## G2/mitotic-specific cyclin-B1 (Ccnb1) in Mus musculus

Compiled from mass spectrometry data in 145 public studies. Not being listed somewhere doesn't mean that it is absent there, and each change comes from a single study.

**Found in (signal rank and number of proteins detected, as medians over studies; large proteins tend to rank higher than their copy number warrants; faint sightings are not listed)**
  CGR8 cells  #610 of 6000 (1 study)
  E0771 cells  #1000 of 6000 (1 study)
  embryo  #1300 of 5700 (1 study)
  embryonic stem cells  #1300 of 4900 (25 studies, middle half 1000 to 1800)
  pluripotent stem cells  #1700 of 7000 (1 study)
  spinal cord stem cell cultures  #1900 of 7700 (1 study)
  gastruloids  #1500 of 5000 (1 study)
  pre-B cells  #1200 of 3100 (1 study)
  anterior presomitic mesoderm  #1900 of 7500 (1 study)
  posterior presomitic mesoderm  #1900 of 7400 (1 study)
  head  #1800 of 5800 (1 study)
  Pfa1 cells  #1500 of 4100 (1 study)
  somites  #2200 of 7500 (1 study)
  BV-2 cells  #2000 of 6200 (3 studies, 1500 to 2100)
  Neuro-2a cells  #2100 of 6900 (3 studies, 1800 to 2400)
  late 2-cell embryo  #1800 of 5200 (2 studies, 1300 to 2300)
  Th17 cells  #2000 of 6000 (1 study)
  pancreatic cancer organoids  #1900 of 5100 (1 study)
  Th2 cells  #2400 of 7200 (2 studies, 2200 to 2600)
  late 1-cell embryo  #2000 of 5200 (2 studies, 1700 to 2400)
  MPC3 cells  #1400 of 2500 (1 study)
  cytotoxic T cells  #2500 of 6600 (5 studies, 1800 to 3400)
  blood progenitor cells  #2900 of 8300 (1 study)
  B16-F10 cells  #2700 of 7400 (1 study)
  mIMCD-3 cells  #2200 of 4700 (1 study)
  N9 microglia  #2600 of 6300 (1 study)
  small cell lung cancer cells  #2500 of 5700 (1 study)
  spinal cord neural stem cells  #2400 of 5400 (1 study)
  retinal progenitor cells  #2300 of 4700 (1 study)
  femur  #2700 of 6200 (1 study)
  MutuDC cells  #2700 of 6400 (1 study)
  neural stem cells  #2700 of 6000 (2 studies, 1700 to 3600)
  oocytes and preimplantation embryos  #1800 of 2600 (1 study)
  muscle satellite cells  #1800 of 2700 (1 study)
  lymph node T cells  #3000 of 7000 (1 study)
  immortalized macrophages  #2500 of 4900 (1 study)
  ML-1 cells  #3100 of 7000 (1 study)
  CD8+ T cells  #3100 of 7000 (6 studies, 2200 to 4000)
  embryonic fibroblasts  #3000 of 6400 (15 studies, middle half 2200 to 3600)
  pelvis  #3000 of 6100 (1 study)
  T-cell blasts  #2400 of 4100 (1 study)
  T cells  #3100 of 6800 (2 studies, 2600 to 3700)
  blastocyst  #2600 of 4400 (3 studies, 1900 to 4000)
  lung adenocarcinoma cells  #2900 of 5500 (1 study)
  NSC-34 cells  #3100 of 6300 (1 study)
  CD4+ T cells  #3200 of 6600 (4 studies, 2500 to 4600)
  hematopoietic progenitor cells  #3200 of 6600 (1 study)
  MEF cells  #2900 of 5100 (1 study)
  spermatogonia  #3100 of 5900 (2 studies, 2400 to 3800)
  pancreatic epithelial cells  #3000 of 5400 (1 study)
  Hoxb8 progenitor cells  #2800 of 4800 (1 study)
  CLU177 cells  #2600 of 4100 (1 study)
  lung tumor  #2700 of 4400 (1 study)
  cancer-associated fibroblasts  #3000 of 5500 (1 study)
  Ba/F3 cells  #3000 of 5300 (2 studies, 2700 to 3300)
  fibroblasts  #2900 of 4800 (1 study)
  forearm bone  #3500 of 6400 (1 study)
  muscle stem cells  #3700 of 6900 (1 study)
  cardiac outflow tract  #3600 of 6200 (1 study)
  activated splenocytes  #3300 of 5000 (1 study)
  Hepa 1-6 cells  #4100 of 7800 (1 study)
  embryo head  #4000 of 7400 (1 study)
  bone marrow-derived macrophages  #3800 of 6300 (3 studies, 3000 to 4500)
  bone marrow inflammatory monocytes  #3900 of 6700 (1 study)
  hippocampus  #3700 of 5800 (1 study)
  MII oocytes  #3500 of 5200 (2 studies, 3500 to 3600)
  thymus  #4400 of 8000 (1 study)
  tenocytes  #3900 of 6200 (1 study)
  MH22a cells  #4000 of 6300 (1 study)
  spleen  #4700 of 8600 (2 studies, 4300 to 5100)
  LM3 cells  #3900 of 5800 (1 study)
  immortalized bone marrow-derived macrophages  #4300 of 6300 (1 study)
  IMG microglial cells  #5400 of 8100 (1 study)

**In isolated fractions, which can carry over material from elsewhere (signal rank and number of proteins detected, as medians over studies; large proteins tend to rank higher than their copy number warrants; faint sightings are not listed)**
  embryonic stem cells, nuclear extract  #430 of 3200 (2 studies, 320 to 530)
  embryonic stem cells, nucleus  #750 of 5400 (2 studies, 500 to 990)
  embryonic stem cells, chromatin  #1300 of 7900 (1 study)

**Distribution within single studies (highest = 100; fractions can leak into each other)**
  late 2-cell embryo 100, late 1-cell embryo 96, morula 53, blastocyst 48, down to 4-cell embryo 29
  BV-2 cells 100

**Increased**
  mouse oocytes and preimplantation embryos; 8-cell embryo vs 4-cell embryo: 1.5x (n=3)
  primary B cells from mouse lymph nodes, activated in culture; LPS + IL-4 stimulation vs naive: quantified only in LPS + IL-4 (n=3)
  B cells purified from lymph nodes of adult C57BL/6 mice; anti-CD40 + IL-4 (40 h) vs naive: quantified only in CD40 + IL-4 (n=3)
  B cells purified from lymph nodes of adult C57BL/6 mice; anti-IgM (40 h) vs naive: quantified only in IgM (n=3)
  B cells purified from lymph nodes of adult C57BL/6 mice; anti-IgM + anti-CD40 (40 h) vs naive: quantified only in IgM + CD40 (n=3)
  B cells purified from lymph nodes of adult C57BL/6 mice; anti-IgM + anti-CD40 + IL-4 (40 h) vs naive: quantified only in IgM + CD40 + IL-4 (n=3)
  B cells purified from lymph nodes of adult C57BL/6 mice; anti-IgM + IL-4 (40 h) vs naive: quantified only in IgM + IL-4 (n=3)
  blastocysts from C57BL/6J female x PWK/PhJ male mice, cultured in vitro from 8-cell embryos vs full-grown oocytes of C57BL/6J female mice; blastocyst vs full-grown oocyte: quantified only in Blastocyst (n=2)
  primary CD4+ T cells from mice transduced with a Foxk1 vector vs primary CD4+ T cells from mice transduced with an empty vector; FOXK1 overexpression vs empty vector, non-stimulated: 1.6x (n=4)
  primary CD4+ T cells from mice transduced with a Foxk1 vector vs primary CD4+ T cells from mice transduced with an empty vector; FOXK1 overexpression vs empty vector, both activated with CD3/CD28 for 24 h: 1.6x (n=4)
  activated OT-1 CD8 T cells expanded in culture from mouse lymph nodes, fixed and sorted by cell cycle phase; S phase vs late G1 phase: 4.2x (n=3)
  activated OT-1 CD8 T cells expanded in culture from mouse lymph nodes, fixed and sorted by cell cycle phase; G2 and M phase vs late G1 phase: 8.3x (n=3)
  CD8+ T cells from wild-type mice; CD3/CD28 stimulation for 48 h vs not stimulated, Foxk1 knockout: quantified only in KO 48 h (n=4)
  immortalized mouse macrophages with CRISPR MARCKS knockout; LPS (24 h) vs untreated, in MARCKS knockout cells: 1.5x (n=3)
  mouse oocytes and preimplantation embryos; late 1-cell embryo vs MII oocyte: 2.1x (n=3)
  cultured primary mouse mast cells; IgE and IL-33 vs untreated: 1.6x (n=4)
  cultured primary mouse mast cells; IL-4 and IL-33 vs untreated: 2.1x (n=4)
  mouse embryonic fibroblast (MEF) cells; osmotic stress (sucrose 450 mosm/L, 24 h) vs control medium, both mock transfected: 2x (n=5)
  mouse embryonic fibroblast (MEF) cells; osmotic stress (sucrose 450 mosm/L, 24 h) vs control medium, both Bpgm knockdown: 2.5x (n=5)
  neural stem cells differentiated in culture from mouse E14 embryonic stem cells; Mettl9 knockout vs wild type: 1.5x (n=3)
  mouse NIH3T3 fibroblasts, fixed and sorted by cell cycle phase; G2 and M phase vs G1 phase: quantified only in 3T3 G2M (n=4)
  sorted male germ cells from mouse testis; early diplotene vs late pachytene spermatocytes: 2.5x (n=3)
  murine T cells; hypoxia vs normoxia, wild type: 1.5x (n=4)

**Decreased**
  mouse oocytes and preimplantation embryos; 4-cell embryo vs late 2-cell embryo: 3.4x (n=3)
  splenic CD23+ B cells from mice, purified and stimulated in vitro; TLR9 ligand added vs none, in Rock1 knockout B cells stimulated with anti-IgM and anti-CD40: 1.5x (n=4)
  mouse Ba/F3 cells expressing FLT3-ITD with the insertion in the juxtamembrane domain; quizartinib (24 h) vs untreated: quantified only in JMD untreated (n=4)
  subcellular fractions of mouse Ba/F3 cells expressing FLT3-ITD in the juxtamembrane domain; midostaurin (100 nM, 24 h) vs untreated: 2.9x (n=3)
  single pre-implantation mouse embryos; mTOR inhibitor (2 days) vs normal E4.5: 2x (n=5)
  single pre-implantation mouse embryos; mTOR inhibitor (5 days) vs normal E4.5: 2.2x (n=4)
  membrane fraction of bone marrow cells from INR leukemic mice co-cultured with bone marrow endothelial cells; Compound 27 Elovl1 inhibitor (7 days) vs vehicle: 1.6x (n=3)
  cultured Kras-driven mouse cancer cells (PMXS vector control line); 24 h starvation vs untreated: 1.3x (n=3)
  CD8+ T cells from wild-type mice; Foxk1 knockout vs wild type, CD3/CD28 stimulation for 24 h: 2x (n=4)
  mouse embryonic fibroblasts and early iPSC colonies during reprogramming with Yamanaka factors; CYLD-deficient vs wild-type, day 3 of reprogramming: 2.1x (n=3)
  mouse embryonic fibroblasts with non-phosphorylatable eIF2α (S51A, A/A); 200 nM halofuginone (5 h) vs untreated, in eIF2α A/A cells: 1.3x (n=2)
  mouse EPP2 pancreatic cancer cells with doxycycline-induced Cas9; 50 nM rapamycin (40 h) vs DMSO in Ctu1 knockout cells: 1.5x (n=5)
  mouse EPP2 pancreatic cancer cells with doxycycline-induced Cas9; 50 nM rapamycin (40 h) vs DMSO in Elp3 knockout cells: 1.6x (n=5)
  mouse embryonic stem cell-derived gastruloids; 120 h vs 0 h: 1.6x (n=3)
  mouse embryonic stem cell-derived gastruloids; 72 h vs 0 h: 1.7x (n=3)
  mouse embryonic stem cell-derived gastruloids; 96 h vs 0 h: 1.7x (n=3)
  macrophages differentiated in culture from mouse Hoxb8 progenitors with M-CSF; LPS (100 ng/ml, 24 h) vs untrained: quantified only in untrained (n=4)
  macrophages differentiated in culture from mouse Hoxb8 progenitors with M-CSF; poly(I:C) (10 µg/ml, 24 h) vs untrained: quantified only in untrained (n=4)
  MutuDC dendritic cell line from mouse; CpG vs mock: 4.9x (n=3)
  oocytes isolated from mouse ovaries; postnatal day 5 vs day 2: 1.7x (n=6)
  mouse RAW264.7 macrophage cell line; IFN-γ and LPS (24 h) vs untreated: 2.6x (n=3, technical repeats)
  RAW264.7-Dox-Cas9 mouse macrophage cells with Cas9 induced by doxycycline; LPS vs untreated, in ROSA control knockout cells: 2.3x (n=3)
  sorted male germ cells from mouse testis; round spermatids vs late diplotene spermatocytes: 3.6x (n=3)
  spleen of C57BL/6J mice; 4 weeks vs 1 week of age: 2.5x (n=10)

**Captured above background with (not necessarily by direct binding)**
  nuclear extracts of mouse embryonic stem cells incubated with beads; Klf2 pull-down vs control pull-down: 3.8x (n=2, technical repeats)

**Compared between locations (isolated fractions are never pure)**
  fractions of E14 mouse embryonic stem cells; nuclear extract vs cytosolic fraction: 8.8x higher (n=2)
  FACS-sorted cells from mouse embryonic stem cell-derived gastruloids; BFP-positive vs reporter-negative cells: 2.5x higher (n=3)
  mouse neural stem cells; nucleus vs cytosol: 1.8x higher (n=4)
  Mus musculus T-cell blasts; TIS vs parental cell lysate: 2.5x higher (n=3)

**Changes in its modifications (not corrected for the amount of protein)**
  S53 phosphorylation (P24860): Erk1-knockout, Erk2-null mouse embryonic stem cells expressing analogue-sensitive Erk2 Q103A and inducible cRAF-ErT2; 4OHT induction of cRAF-ErT2 (2 h) vs non-induced, both with DMSO: 2.9x higher (n=3)